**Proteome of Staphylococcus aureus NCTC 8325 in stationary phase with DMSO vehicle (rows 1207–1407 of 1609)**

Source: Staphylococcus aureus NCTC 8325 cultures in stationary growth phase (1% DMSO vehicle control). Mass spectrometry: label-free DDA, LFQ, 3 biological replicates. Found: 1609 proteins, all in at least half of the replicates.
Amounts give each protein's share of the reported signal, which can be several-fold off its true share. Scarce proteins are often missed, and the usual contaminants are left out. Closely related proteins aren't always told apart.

| rank | gene | name | amount (ppm) | found in |
| --- | --- | --- | --- | --- |
| 1207 | SAOUHSC_02737 | Epimerase/dehydratase, putative | 48 | 3/3 |
| 1208 | SAOUHSC_00531 | M20_dimer domain-containing protein | 47 | 3/3 |
| 1209 | mnhD1 | Na(+)/H(+) antiporter subunit D1 | 47 | 3/3 |
| 1210 | SAOUHSC_00422 | Trans-sulfuration enzyme family protein, putative | 47 | 3/3 |
| 1211 | SAOUHSC_01660 | GTP cyclohydrolase 1 type 2 homolog | 47 | 3/3 |
| 1212 | SAOUHSC_00134 | Uncharacterized protein | 47 | 3/3 |
| 1213 | SAOUHSC_02382 | DUF393 domain-containing protein | 47 | 3/3 |
| 1214 | ung | Uracil-DNA glycosylase | 46 | 3/3 |
| 1215 | SAOUHSC_01706 | Fido domain-containing protein | 46 | 3/3 |
| 1216 | crtP | 4,4'-diaponeurosporene oxygenase | 46 | 2/3 |
| 1217 | ftsL | Cell division protein FtsL | 46 | 3/3 |
| 1218 | SAOUHSC_00526 | RNA-binding protein SAOUHSC_00526 | 46 | 2/3 |
| 1219 | SAOUHSC_00540 | dNK domain-containing protein | 46 | 3/3 |
| 1220 | SAOUHSC_01712 | AHS1 domain-containing protein | 46 | 3/3 |
| 1221 | SAOUHSC_01412 | VWFA domain-containing protein | 46 | 3/3 |
| 1222 | SAOUHSC_02757 | Antitoxin | 46 | 3/3 |
| 1223 | SAOUHSC_01831 | Uncharacterized protein | 45 | 3/3 |
| 1224 | SAOUHSC_00844 | Lipoprotein | 45 | 3/3 |
| 1225 | mprF | Phosphatidylglycerol lysyltransferase | 45 | 3/3 |
| 1226 | SAOUHSC_00930 | Oligopeptide ABC transporter, ATP-binding protein, putative | 45 | 3/3 |
| 1227 | SAOUHSC_00433 | YibE/F family protein | 44 | 2/3 |
| 1228 | SAOUHSC_02010 | Uncharacterized protein | 44 | 3/3 |
| 1229 | lytH | Probable cell wall amidase LytH | 44 | 3/3 |
| 1230 | SAOUHSC_02525 | Efflux RND transporter permease subunit | 44 | 3/3 |
| 1231 | SAOUHSC_01182 | Peptide deformylase | 44 | 3/3 |
| 1232 | SAOUHSC_00317 | Glycerol-3-phosphate transporter | 44 | 3/3 |
| 1233 | SAOUHSC_00606 | HD domain-containing protein | 43 | 3/3 |
| 1234 | fur | Ferric uptake regulation protein | 43 | 3/3 |
| 1235 | SAOUHSC_02006 | Metal-dependent hydrolase | 43 | 3/3 |
| 1236 | SAOUHSC_02322 | Copper-sensing transcriptional repressor CsoR | 43 | 3/3 |
| 1237 | priA | Primosomal protein N | 42 | 3/3 |
| 1238 | SAOUHSC_01253 | FtsK domain-containing protein | 42 | 3/3 |
| 1239 | SAOUHSC_00398 | Restriction modification system specificity subunit, putative | 42 | 3/3 |
| 1240 | rpsN | Small ribosomal subunit protein uS14A | 42 | 3/3 |
| 1241 | SAOUHSC_01728 | Bac_luciferase domain-containing protein | 42 | 3/3 |
| 1242 | SAOUHSC_00960 | 5_nucleotid_C domain-containing protein | 42 | 3/3 |
| 1243 | SAOUHSC_00939 | Globin | 42 | 3/3 |
| 1244 | SAOUHSC_01890 | NAD_binding_9 domain-containing protein | 42 | 3/3 |
| 1245 | SAOUHSC_01896 | Staphylococcal protein | 42 | 3/3 |
| 1246 | panD | Aspartate 1-decarboxylase | 41 | 3/3 |
| 1247 | arsC | Arsenate reductase | 41 | 3/3 |
| 1248 | graS | Sensor histidine kinase GraS | 41 | 3/3 |
| 1249 | SAOUHSC_00408 | Uncharacterized protein | 41 | 3/3 |
| 1250 | essD | Type VII secretion system protein EssD | 41 | 3/3 |
| 1251 | SAOUHSC_00569 | APC family permease | 41 | 3/3 |
| 1252 | nreC | Oxygen regulatory protein NreC | 41 | 3/3 |
| 1253 | SAOUHSC_01443 | RNase H type-1 domain-containing protein | 41 | 3/3 |
| 1254 | SAOUHSC_02956 | DNA-binding response regulator, putative | 41 | 3/3 |
| 1255 | addB | ATP-dependent helicase/deoxyribonuclease subunit B | 41 | 3/3 |
| 1256 | SAOUHSC_00633 | Na_H_Exchanger domain-containing protein | 41 | 3/3 |
| 1257 | SAOUHSC_02540 | Molybdopterin converting factor moa, putative | 40 | 3/3 |
| 1258 | SAOUHSC_00034 | Persulfide-sensing transcriptional repressor CstR | 40 | 3/3 |
| 1259 | SAOUHSC_02855 | LysM domain protein | 40 | 3/3 |
| 1260 | SAOUHSC_00561 | Protein VraX | 40 | 3/3 |
| 1261 | SAOUHSC_01583 | Conserved hypothetical phage protein | 40 | 3/3 |
| 1262 | SAOUHSC_02442 | DUF2273 domain-containing protein | 40 | 3/3 |
| 1263 | SAOUHSC_00039 | tRNA-dihydrouridine synthase | 40 | 3/3 |
| 1264 | SAOUHSC_01670 | Cytidine deaminase | 40 | 3/3 |
| 1265 | SAOUHSC_01025 | Uncharacterized protein | 40 | 3/3 |
| 1266 | SAOUHSC_00945 | Magnesium transporter MgtE | 40 | 3/3 |
| 1267 | hssR | Heme response regulator HssR | 39 | 3/3 |
| 1268 | SAOUHSC_01796 | Formamidopyrimidine-DNA glycosylase | 39 | 3/3 |
| 1269 | secA2 | Protein translocase subunit SecA 2 | 39 | 3/3 |
| 1270 | xerC | Tyrosine recombinase XerC | 39 | 3/3 |
| 1271 | SAOUHSC_02323 | Cardiolipin synthase | 39 | 3/3 |
| 1272 | tarB | Teichoic acid glycerol-phosphate primase | 39 | 3/3 |
| 1273 | menC | o-succinylbenzoate synthase | 39 | 3/3 |
| 1274 | SAOUHSC_02683 | Assimilatory nitrite reductase | 39 | 3/3 |
| 1275 | SAOUHSC_01310 | Cardiolipin synthase | 39 | 3/3 |
| 1276 | SAOUHSC_01316 | Thermonuclease | 39 | 3/3 |
| 1277 | SAOUHSC_02811 | RelA_SpoT domain-containing protein | 39 | 3/3 |
| 1278 | asp2 | Accessory Sec system protein Asp2 | 38 | 3/3 |
| 1279 | SAOUHSC_00096 | Transcriptional regulator, GntR family, putative | 38 | 3/3 |
| 1280 | SAOUHSC_02538 | Molybdopterin synthase sulfur carrier subunit | 38 | 3/3 |
| 1281 | potA | Spermidine/putrescine import ATP-binding protein PotA | 38 | 3/3 |
| 1282 | SAOUHSC_01376 | SWIM-type domain-containing protein | 38 | 3/3 |
| 1283 | SAOUHSC_00057 | M20_dimer domain-containing protein | 38 | 3/3 |
| 1284 | arlS | Signal transduction histidine-protein kinase ArlS | 38 | 3/3 |
| 1285 | mraY | Phospho-N-acetylmuramoyl-pentapeptide-transferase | 38 | 3/3 |
| 1286 | SAOUHSC_01480 | Uncharacterized protein | 38 | 3/3 |
| 1287 | tcaA | Membrane-associated protein TcaA | 38 | 3/3 |
| 1288 | cvfC | Conserved virulence factor C | 38 | 3/3 |
| 1289 | SAOUHSC_02404 | DUF1542 domain-containing protein | 37 | 2/3 |
| 1290 | SAOUHSC_00198 | Putative long chain fatty acid-CoA ligase VraA | 37 | 3/3 |
| 1291 | SAOUHSC_00607 | Cytosolic protein | 37 | 3/3 |
| 1292 | SAOUHSC_02259 | CN hydrolase domain-containing protein | 37 | 3/3 |
| 1293 | SAOUHSC_01285 | HTH merR-type domain-containing protein | 37 | 3/3 |
| 1294 | SAOUHSC_00976 | Fe/B12 periplasmic-binding domain-containing protein | 37 | 3/3 |
| 1295 | SAOUHSC_01245 | Ribosomal_L7Ae domain-containing protein | 37 | 3/3 |
| 1296 | SAOUHSC_00652 | Iron compound ABC transporter, ATP-binding protein | 37 | 3/3 |
| 1297 | SAOUHSC_01354 | Sodium:alanine symporter family protein, putative | 36 | 3/3 |
| 1298 | SAOUHSC_00982 | Isochorismate synthase | 36 | 3/3 |
| 1299 | SAOUHSC_02086 | PV83 orf 4-like protein-related protein | 36 | 3/3 |
| 1300 | SAOUHSC_01922 | Uncharacterized protein | 36 | 3/3 |
| 1301 | SAOUHSC_00022 | YycH domain-containing protein | 36 | 3/3 |
| 1302 | plsY | Glycerol-3-phosphate acyltransferase | 36 | 3/3 |
| 1303 | copZ | Copper chaperone CopZ | 36 | 3/3 |
| 1304 | SAOUHSC_00437 | Uncharacterized protein | 36 | 3/3 |
| 1305 | SAOUHSC_00979 | N-acetyltransferase domain-containing protein | 35 | 3/3 |
| 1306 | SAOUHSC_02846 | Acyl-CoA thioesterase | 35 | 3/3 |
| 1307 | SAOUHSC_02689 | Activator of Hsp90 ATPase homologue 1/2-like C-terminal domain-containing protein | 35 | 3/3 |
| 1308 | SAOUHSC_02091 | HotDog ACOT-type domain-containing protein | 34 | 3/3 |
| 1309 | SAOUHSC_01031 | Cytochrome d ubiquinol oxidase, subunit I, putative | 34 | 3/3 |
| 1310 | crtN | 4,4'-diapophytoene desaturase (4,4'-diaponeurosporene-forming) | 34 | 3/3 |
| 1311 | SAOUHSC_00925 | ABC transporter domain-containing protein | 34 | 3/3 |
| 1312 | SAOUHSC_00702 | PPC domain-containing protein | 34 | 3/3 |
| 1313 | SAOUHSC_00578 | Diphosphomevalonate decarboxylase | 34 | 3/3 |
| 1314 | SAOUHSC_00693 | Amino acid ABC transporter ATP-binding/permease protein | 34 | 3/3 |
| 1315 | SAOUHSC_02727 | Peptidase_C39_2 domain-containing protein | 34 | 3/3 |
| 1316 | rpmJ | Large ribosomal subunit protein bL36 | 33 | 3/3 |
| 1317 | SAOUHSC_00085 | Uncharacterized protein | 33 | 3/3 |
| 1318 | SAOUHSC_02036 | Phage structural protein, putative | 33 | 3/3 |
| 1319 | SAOUHSC_02614 | Aldose 1-epimerase | 33 | 3/3 |
| 1320 | SAOUHSC_00670 | Inorganic phosphate transporter | 33 | 2/3 |
| 1321 | dnaG | DNA primase | 33 | 3/3 |
| 1322 | SAOUHSC_00200 | Membrane protein, putative | 33 | 3/3 |
| 1323 | SAOUHSC_01399 | Uncharacterized hydrolase SAOUHSC_01399 | 33 | 3/3 |
| 1324 | dinG | 3'-5' exonuclease DinG | 33 | 3/3 |
| 1325 | SAOUHSC_02100 | DUF2154 domain-containing protein | 33 | 3/3 |
| 1326 | SAOUHSC_02029 | Phi ETA orf 56-like protein | 32 | 3/3 |
| 1327 | SAOUHSC_00407 | Cytosolic protein | 32 | 3/3 |
| 1328 | spxH | ClpXP adapter protein SpxH | 32 | 2/3 |
| 1329 | metN2 | Methionine import ATP-binding protein MetN 2 | 32 | 3/3 |
| 1330 | hptS | Sensor protein kinase HptS | 32 | 3/3 |
| 1331 | SAOUHSC_00199 | Acyl CoA:acetate/3-ketoacid CoA transferase | 32 | 3/3 |
| 1332 | SAOUHSC_02590 | AA_permease domain-containing protein | 32 | 3/3 |
| 1333 | SAOUHSC_02004 | Nucleoside triphosphate/diphosphate phosphatase | 31 | 3/3 |
| 1334 | SAOUHSC_01966 | Multidrug ABC transporter ATP-binding protein | 31 | 3/3 |
| 1335 | SAOUHSC_00114 | Capsular polysaccharide biosynthesis protein, putative | 31 | 3/3 |
| 1336 | SAOUHSC_00456 | Initiation-control protein YabA | 31 | 3/3 |
| 1337 | SAOUHSC_00426 | Lipoprotein | 31 | 3/3 |
| 1338 | SAOUHSC_02099 | Sensor protein VraS | 31 | 3/3 |
| 1339 | icaR | Biofilm operon icaADBC HTH-type negative transcriptional regulator IcaR | 31 | 3/3 |
| 1340 | SAOUHSC_00337 | Cyclase family protein | 31 | 3/3 |
| 1341 | rnhC | Ribonuclease HIII | 31 | 3/3 |
| 1342 | SAOUHSC_01644 | Lactamase_B domain-containing protein | 31 | 3/3 |
| 1343 | SAOUHSC_01724 | Uncharacterized protein | 31 | 3/3 |
| 1344 | SAOUHSC_02147 | DUF4097 domain-containing protein | 31 | 3/3 |
| 1345 | SAOUHSC_00107 | Bifunctional metallophosphatase/5'-nucleotidase | 31 | 3/3 |
| 1346 | moaA | GTP 3',8-cyclase | 30 | 3/3 |
| 1347 | SAOUHSC_01290 | DNA-binding protein | 30 | 3/3 |
| 1348 | purN | Phosphoribosylglycinamide formyltransferase | 30 | 3/3 |
| 1349 | glcT | Protein GlcT | 30 | 3/3 |
| 1350 | SAOUHSC_02667 | Cation:dicarboxylase symporter family transporter | 30 | 3/3 |
| 1351 | SAOUHSC_00678 | DUF402 domain-containing protein | 30 | 3/3 |
| 1352 | SAOUHSC_02774 | CMD domain-containing protein | 30 | 2/3 |
| 1353 | SAOUHSC_02279 | TsaD domain-containing protein | 30 | 3/3 |
| 1354 | SAOUHSC_00060 | PhoU domain-containing protein | 30 | 3/3 |
| 1355 | SAOUHSC_02599 | Hex regulon repressor, putative | 29 | 3/3 |
| 1356 | mobA | Probable molybdenum cofactor guanylyltransferase | 29 | 3/3 |
| 1357 | emp | Extracellular matrix protein-binding protein emp | 29 | 3/3 |
| 1358 | sarV | HTH-type transcriptional regulator SarV | 29 | 3/3 |
| 1359 | metE | 5-methyltetrahydropteroyltriglutamate--homocysteine methyltransferase | 29 | 3/3 |
| 1360 | queC | 7-cyano-7-deazaguanine synthase | 29 | 3/3 |
| 1361 | dapB | 4-hydroxy-tetrahydrodipicolinate reductase | 29 | 3/3 |
| 1362 | SAOUHSC_02151 | Phenol-soluble modulin export ABC transporter permease subunit PmtD | 29 | 3/3 |
| 1363 | nreB | Oxygen sensor histidine kinase NreB | 29 | 3/3 |
| 1364 | SAOUHSC_00926 | Oligopeptide ABC transporter, ATP-binding protein, putative | 29 | 3/3 |
| 1365 | ecfA1 | Energy-coupling factor transporter ATP-binding protein EcfA1 | 28 | 3/3 |
| 1366 | SAOUHSC_00667 | Putative hemin import ATP-binding protein HrtA | 28 | 3/3 |
| 1367 | clfA | Clumping factor A | 28 | 3/3 |
| 1368 | kdpE | Transcriptional regulatory protein KdpE | 28 | 3/3 |
| 1369 | SAOUHSC_00120 | UDP-N-acetylglucosamine 2-epimerase | 28 | 3/3 |
| 1370 | SAOUHSC_00811 | N-acetyltransferase domain-containing protein | 28 | 3/3 |
| 1371 | SAOUHSC_00646 | Penicillin-binding protein 4, putative | 28 | 3/3 |
| 1372 | SAOUHSC_00429 | MutT/nudix family protein, putative | 28 | 3/3 |
| 1373 | SAOUHSC_02232 | Phi PVL orf 33-like protein | 28 | 2/3 |
| 1374 | fdhD | Sulfur carrier protein FdhD | 28 | 3/3 |
| 1375 | SAOUHSC_02852 | HTH lysR-type domain-containing protein | 28 | 3/3 |
| 1376 | SAOUHSC_02942 | Anaerobic ribonucleoside-triphosphate reductase, putative | 28 | 3/3 |
| 1377 | SAOUHSC_02920 | 2-dehydropantoate 2-reductase | 28 | 3/3 |
| 1378 | dabA | Probable inorganic carbon transporter subunit DabA | 27 | 3/3 |
| 1379 | SAOUHSC_02448 | Alpha/beta hydrolase | 27 | 3/3 |
| 1380 | SAOUHSC_00041 | TfoX_N domain-containing protein | 27 | 3/3 |
| 1381 | sdrD | Serine-aspartate repeat-containing protein D | 27 | 2/3 |
| 1382 | SAOUHSC_02556 | Acyl-CoA dehydrogenase | 27 | 3/3 |
| 1383 | SAOUHSC_00287 | Putative hemin import ATP-binding protein HrtA | 27 | 3/3 |
| 1384 | SAOUHSC_00676 | Cupin_5 domain-containing protein | 27 | 3/3 |
| 1385 | SAOUHSC_01871 | Polysaccharide biosynthesis protein, putative | 26 | 3/3 |
| 1386 | nadD | Probable nicotinate-nucleotide adenylyltransferase | 26 | 3/3 |
| 1387 | pxpA | 5-oxoprolinase subunit A | 26 | 3/3 |
| 1388 | SAOUHSC_02298 | RNA polymerase sigma factor | 26 | 3/3 |
| 1389 | SAOUHSC_00989 | Aminotransferase | 26 | 3/3 |
| 1390 | SAOUHSC_00642 | Transport permease protein | 26 | 3/3 |
| 1391 | SAOUHSC_01600 | HTH araC/xylS-type domain-containing protein | 26 | 3/3 |
| 1392 | SAOUHSC_00320 | FMN-dependent NADPH-azoreductase | 26 | 3/3 |
| 1393 | SAOUHSC_02876 | Aminotransferase | 26 | 3/3 |
| 1394 | SAOUHSC_01833 | D-3-phosphoglycerate dehydrogenase | 26 | 3/3 |
| 1395 | SAOUHSC_01114 | Fibrinogen-binding protein | 25 | 3/3 |
| 1396 | SAOUHSC_00948 | AI-2E family transporter | 25 | 3/3 |
| 1397 | SAOUHSC_01440 | Probable queuosine precursor transporter | 25 | 3/3 |
| 1398 | SAOUHSC_01830 | GP-PDE domain-containing protein | 25 | 3/3 |
| 1399 | SAOUHSC_00135 | DUF4242 domain-containing protein | 25 | 3/3 |
| 1400 | SAOUHSC_01773 | Uroporphyrinogen-III synthase | 25 | 3/3 |
| 1401 | queE | 7-carboxy-7-deazaguanine synthase | 25 | 3/3 |
| 1402 | SAOUHSC_02886 | N-acetyltransferase domain-containing protein | 25 | 3/3 |
| 1403 | lacA | Galactose-6-phosphate isomerase subunit LacA | 25 | 3/3 |
| 1404 | prmC | Release factor glutamine methyltransferase | 25 | 3/3 |
| 1405 | SAOUHSC_02731 | Na_H_Exchanger domain-containing protein | 25 | 3/3 |
| 1406 | splC | Serine protease SplC | 25 | 3/3 |
| 1407 | SAOUHSC_01648 | Uncharacterized protein | 25 | 3/3 |